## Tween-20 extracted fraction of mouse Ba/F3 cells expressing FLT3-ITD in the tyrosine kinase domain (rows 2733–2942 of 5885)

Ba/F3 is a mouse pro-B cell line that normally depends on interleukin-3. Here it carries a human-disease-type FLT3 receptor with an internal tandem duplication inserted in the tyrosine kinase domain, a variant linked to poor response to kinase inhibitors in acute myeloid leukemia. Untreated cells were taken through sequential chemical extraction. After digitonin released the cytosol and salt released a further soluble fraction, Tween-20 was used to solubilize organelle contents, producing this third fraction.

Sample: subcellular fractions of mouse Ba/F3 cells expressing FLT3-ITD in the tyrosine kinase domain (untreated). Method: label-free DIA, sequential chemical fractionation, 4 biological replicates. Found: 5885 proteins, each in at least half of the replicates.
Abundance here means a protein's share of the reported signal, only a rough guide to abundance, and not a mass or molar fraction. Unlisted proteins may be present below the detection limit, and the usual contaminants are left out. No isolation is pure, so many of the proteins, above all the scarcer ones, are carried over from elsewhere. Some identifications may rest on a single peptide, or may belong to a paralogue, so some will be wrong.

2733. Cc2d1a: 23 ppm, known location: cytoplasm and nucleus
2734. Pelp1: 23 ppm, known location: nucleus and nucleolus
2735. Man1a2: 23 ppm, known location: Golgi
2736. Bin2: 23 ppm, known location: cytoplasm and cell projection
2737. Uap1l1: 23 ppm
2738. Rbm42: 23 ppm, known location: nucleus and cytoplasm
2739. Gnl3: 23 ppm, known location: nucleus and nucleolus
2740. Cpt1a: 23 ppm, known location: mitochondrion
2741. Galnt6: 23 ppm, known location: Golgi
2742. Wdr45b: 23 ppm, known location: preautophagosomal structure and lysosome
2743. Tcerg1: 23 ppm, known location: nucleus
2744. Tfdp1: 23 ppm, known location: nucleus and cytoplasm
2745. Lgals9: 23 ppm, known location: cytoplasm and nucleus
2746. Sppl2a: 23 ppm, known location: late endosome membrane and lysosome
2747. Herpud1: 23 ppm, known location: endoplasmic reticulum
2748. Fxr1: 23 ppm, known location: cytoplasm and cytoplasmic ribonucleoprotein granule
2749. Surf4: 23 ppm, known location: endoplasmic reticulum and Golgi
2750. Vps39: 23 ppm, known location: cytoplasm and lysosome
2751. Gmppb: 23 ppm, known location: cytoplasm
2752. Abi1: 23 ppm, known location: cytoplasm and nucleus
2753. Suz12: 23 ppm, known location: nucleus and chromosome
2754. Mrpl19: 23 ppm, known location: mitochondrion
2755. Yipf3: 23 ppm, known location: cell membrane and Golgi
2756. Mrps25: 23 ppm, known location: mitochondrion
2757. Mycbp: 23 ppm, known location: cytoplasm and nucleus
2758. Strip1: 23 ppm, known location: cytoplasm
2759. Rad21: 23 ppm, known location: nucleus and chromosome
2760. Haus7: 23 ppm, known location: cytoplasm and cytoskeleton
2761. Tmed4: 23 ppm, known location: endoplasmic reticulum
2762. Nsmce2: 23 ppm, known location: nucleus and chromosome
2763. Lrrc1: 23 ppm, known location: cytoplasm and membrane
2764. Heatr3: 23 ppm
2765. Uxt: 23 ppm, known location: cytoplasm and nucleus
2766. Srsf10: 23 ppm, known location: nucleus
2767. St3gal2: 23 ppm, known location: Golgi and secreted
2768. Pars2: 23 ppm, known location: mitochondrion
2769. Txndc15: 23 ppm, known location: cell projection and cilium membrane
2770. Rbm22: 23 ppm, known location: nucleus and cytoplasm
2771. Tspan5: 23 ppm, known location: cell membrane
2772. Cux1: 23 ppm
2773. Hgs: 23 ppm, known location: cytoplasm and early endosome membrane
2774. Cd84: 23 ppm, known location: cell membrane
2775. Nme6: 23 ppm
2776. Vcpip1: 23 ppm, known location: nucleus and cytoplasm
2777. Mcat: 23 ppm, known location: mitochondrion
2778. Stam: 23 ppm, known location: cytoplasm and early endosome membrane
2779. Nbeal2: 23 ppm, known location: endoplasmic reticulum
2780. Znf706: 23 ppm, known location: cytoplasm and nucleus
2781. Rabgap1: 23 ppm, known location: cytoplasm and cytosol
2782. Ppp4r2: 23 ppm, known location: cytoplasm and cytoskeleton
2783. Dctn5: 23 ppm, known location: cytoplasm and cytoskeleton
2784. Coq7: 23 ppm, known location: mitochondrion
2785. Actr10: 23 ppm, known location: cytoplasm and cytoskeleton
2786. Mar-02: 23 ppm
2787. Tsr1: 23 ppm, known location: nucleus and nucleolus
2788. Stag2: 23 ppm, known location: nucleus and chromosome
2789. Shc1: 23 ppm, known location: cytoplasm and cell junction
2790. Stx17: 23 ppm, known location: endoplasmic reticulum and smooth endoplasmic reticulum membrane
2791. Incenp: 23 ppm, known location: chromosome and centromere
2792. Dnajc19: 23 ppm, known location: mitochondrion
2793. Rfk: 23 ppm, known location: cytoplasm
2794. Asf1a: 23 ppm, known location: nucleus and chromosome
2795. Usp10: 23 ppm, known location: cytoplasm and nucleus
2796. Rgs18: 23 ppm, known location: cytoplasm
2797. Scamp2: 23 ppm, known location: Golgi and recycling endosome membrane
2798. Ccnk: 23 ppm, known location: nucleus
2799. Arhgef2: 22 ppm, known location: cytoplasm and cytoskeleton
2800. Mtfr1l: 22 ppm, known location: mitochondrion
2801. Capn2: 22 ppm, known location: cytoplasm and cell membrane
2802. Prss57: 22 ppm, known location: cytoplasmic granule lumen and secreted
2803. Xrcc5: 22 ppm, known location: nucleus and nucleolus
2804. Lman2l: 22 ppm, known location: endoplasmic reticulum and Golgi
2805. Vipas39: 22 ppm, known location: cytoplasm and cytoplasmic vesicle
2806. Krtcap2: 22 ppm, known location: endoplasmic reticulum
2807. Ap3d1: 22 ppm, known location: cytoplasm and Golgi
2808. Bud31: 22 ppm, known location: nucleus
2809. Decr1: 22 ppm, known location: mitochondrion
2810. Ptpn12: 22 ppm, known location: cytoplasm and cell junction
2811. Mepce: 22 ppm, known location: nucleus
2812. Tpm4: 22 ppm, known location: cytoplasm and cytoskeleton
2813. Lzic: 22 ppm
2814. Rap2a: 22 ppm, known location: midbody and cell projection
2815. Prelid1: 22 ppm, known location: mitochondrion
2816. Snx11: 22 ppm, known location: cell membrane and endosome
2817. Vbp1: 22 ppm, known location: cytoplasm and nucleus
2818. Dsn1: 22 ppm, known location: nucleus and chromosome
2819. Stat5b: 22 ppm, known location: cytoplasm and nucleus
2820. Ist1: 22 ppm, known location: cytoplasmic vesicle and cytoplasm
2821. Cmas: 22 ppm, known location: nucleus
2822. Atp13a1: 22 ppm, known location: endoplasmic reticulum
2823. Nxf1: 22 ppm, known location: nucleus and nucleoplasm
2824. Mrps35: 22 ppm, known location: mitochondrion
2825. Pam16: 22 ppm, known location: mitochondrion
2826. Fam50a: 22 ppm, known location: nucleus
2827. Trir: 22 ppm
2828. Mtmr9: 22 ppm, known location: cytoplasm and cell projection
2829. Ube3a: 22 ppm, known location: cytoplasm and nucleus
2830. Lrch4: 22 ppm, known location: cell membrane
2831. Nubp1: 22 ppm, known location: cytoplasm and nucleus
2832. Cops7a: 22 ppm, known location: cytoplasm and nucleus
2833. Hip1r: 22 ppm, known location: cytoplasm and perinuclear region
2834. Xpo5: 22 ppm, known location: nucleus and cytoplasm
2835. Uqcrb: 22 ppm, known location: mitochondrion
2836. Acap2: 22 ppm, known location: endosome membrane and cell membrane
2837. Atp11c: 22 ppm, known location: cell membrane and endoplasmic reticulum
2838. Csnk1a1: 22 ppm, known location: cytoplasm and cytoskeleton
2839. Vps37b: 22 ppm, known location: late endosome membrane
2840. Xrcc6: 22 ppm, known location: nucleus and chromosome
2841. Sort1: 22 ppm, known location: Golgi and endosome membrane
2842. Syne3: 22 ppm, known location: nucleus and rough endoplasmic reticulum
2843. Lsm1: 22 ppm, known location: cytoplasm and p-body
2844. Larp4: 22 ppm, known location: cytoplasm and stress granule
2845. B3galnt2: 22 ppm, known location: Golgi and endoplasmic reticulum
2846. Ankrd46: 22 ppm, known location: membrane
2847. Fam185a: 22 ppm
2848. Eed: 22 ppm, known location: nucleus and chromosome
2849. Necap1: 22 ppm, known location: cytoplasmic vesicle and clathrin-coated vesicle membrane
2850. Utp3: 22 ppm, known location: nucleus and nucleolus
2851. Eif2b3: 22 ppm
2852. Ccdc47: 22 ppm, known location: endoplasmic reticulum and rough endoplasmic reticulum membrane
2853. Ankrd17: 22 ppm, known location: cytoplasm and nucleus
2854. Ppm1a: 22 ppm, known location: nucleus and cytoplasm
2855. Clptm1l: 22 ppm, known location: endoplasmic reticulum
2856. Commd8: 22 ppm, known location: cytoplasm and nucleus
2857. Plrg1: 22 ppm, known location: nucleus
2858. Uqcrh: 22 ppm, known location: mitochondrion
2859. Atp11a: 22 ppm, known location: cell membrane and early endosome
2860. Gfpt1: 22 ppm
2861. Cnot1: 22 ppm, known location: cytoplasm and p-body
2862. Phykpl: 22 ppm, known location: mitochondrion
2863. Pdxdc1: 22 ppm
2864. Dbt: 22 ppm, known location: mitochondrion
2865. Pik3r4: 22 ppm, known location: late endosome and cytoplasmic vesicle
2866. Def6: 22 ppm, known location: cytoplasm and cell membrane
2867. Commd4: 22 ppm, known location: cytoplasm and nucleus
2868. Mocs1: 22 ppm
2869. Tia1: 22 ppm, known location: nucleus and cytoplasm
2870. Bola3: 22 ppm, known location: mitochondrion
2871. Stk4: 21 ppm, known location: cytoplasm and nucleus
2872. Hm13: 21 ppm, known location: endoplasmic reticulum and membrane
2873. Tbl1x: 21 ppm, known location: nucleus
2874. Knop1: 21 ppm, known location: nucleus and nucleolus
2875. Jpt2: 21 ppm, known location: cytoplasm and nucleus
2876. Mrpl9: 21 ppm, known location: mitochondrion
2877. Trappc4: 21 ppm, known location: postsynaptic cell membrane and Golgi
2878. Arid3a: 21 ppm, known location: nucleus and cytoplasm
2879. Ube2z: 21 ppm, known location: cytoplasm and nucleus
2880. Ubn2: 21 ppm
2881. Carnmt1: 21 ppm, known location: cytoplasm and cytosol
2882. Ufl1: 21 ppm, known location: endoplasmic reticulum and cytoplasm
2883. Slc43a1: 21 ppm, known location: cell membrane and apical cell membrane
2884. Tbc1d2b: 21 ppm, known location: early endosome
2885. Fdft1: 21 ppm, known location: endoplasmic reticulum
2886. Spns1: 21 ppm, known location: lysosome
2887. Ap3m1: 21 ppm, known location: Golgi and cytoplasmic vesicle membrane
2888. Scyl1: 21 ppm, known location: cytoplasm and cytoskeleton
2889. Rbmx: 21 ppm, known location: nucleus
2890. Ptcd2: 21 ppm, known location: mitochondrion
2891. Chmp1a: 21 ppm, known location: cytoplasm and endosome membrane
2892. Tjp2: 21 ppm, known location: cell junction and adherens junction
2893. Rab17: 21 ppm, known location: recycling endosome membrane and melanosome
2894. Pabpn1: 21 ppm, known location: cytoplasm and nucleus
2895. Erlec1: 21 ppm, known location: endoplasmic reticulum
2896. Ate1: 21 ppm, known location: nucleus and cytoplasm
2897. Mtif2: 21 ppm, known location: mitochondrion
2898. Ube2g1: 21 ppm
2899. Pex26: 21 ppm, known location: peroxisome
2900. Nfil3: 21 ppm, known location: nucleus
2901. Clip1: 21 ppm, known location: cytoplasm and cytoskeleton
2902. Glipr2: 21 ppm, known location: Golgi
2903. Dhrs7b: 21 ppm, known location: endoplasmic reticulum
2904. Zc3h13: 21 ppm, known location: nucleus and nucleoplasm
2905. Ehd2: 21 ppm, known location: cell membrane and membrane
2906. Lamtor4: 21 ppm, known location: lysosome
2907. Commd5: 21 ppm, known location: nucleus and cytoplasm
2908. Ptpn4: 21 ppm, known location: cell membrane and cytoplasm
2909. Naa40: 21 ppm, known location: cytoplasm and nucleus
2910. Aifm2: 21 ppm, known location: lipid droplet and cell membrane
2911. Psip1: 21 ppm, known location: nucleus
2912. Uxs1: 21 ppm, known location: Golgi
2913. Eloc: 21 ppm, known location: nucleus
2914. Ly96: 21 ppm, known location: secreted and extracellular space
2915. Rngtt: 21 ppm, known location: nucleus
2916. Smarcb1: 21 ppm, known location: nucleus
2917. Btaf1: 21 ppm
2918. Galnt7: 21 ppm, known location: Golgi
2919. Cars2: 21 ppm, known location: mitochondrion
2920. Eri1: 21 ppm, known location: cytoplasm and nucleus
2921. Cmtr1: 21 ppm, known location: nucleus
2922. Itpr1: 21 ppm, known location: endoplasmic reticulum and cytoplasmic vesicle
2923. Trappc2l: 21 ppm, known location: cytoplasm and perinuclear region
2924. Max: 21 ppm, known location: nucleus and cell projection
2925. Usp19: 21 ppm, known location: endoplasmic reticulum
2926. Sdhaf1: 21 ppm, known location: mitochondrion
2927. Wdr48: 21 ppm, known location: nucleus and cytoplasm
2928. Mical1: 21 ppm, known location: cytoplasm and cytoskeleton
2929. Litaf: 21 ppm, known location: cytoplasm and nucleus
2930. Nae1: 21 ppm, known location: cell membrane
2931. Aup1: 21 ppm, known location: endoplasmic reticulum and lipid droplet
2932. Mgmt: 21 ppm, known location: nucleus
2933. Mta1: 21 ppm, known location: nucleus and cytoplasm
2934. Trim24: 21 ppm, known location: nucleus and cytoplasm
2935. Ncaph2: 21 ppm, known location: nucleus
2936. S100a8: 21 ppm, known location: secreted and cytoplasm
2937. Htatsf1: 21 ppm, known location: nucleus and chromosome
2938. Cfdp1: 21 ppm, known location: chromosome and centromere
2939. Nxn: 21 ppm, known location: cytoplasm and cytosol
2940. Sf3b5: 21 ppm, known location: nucleus
2941. Ctr9: 21 ppm, known location: nucleus
2942. Plcb2: 21 ppm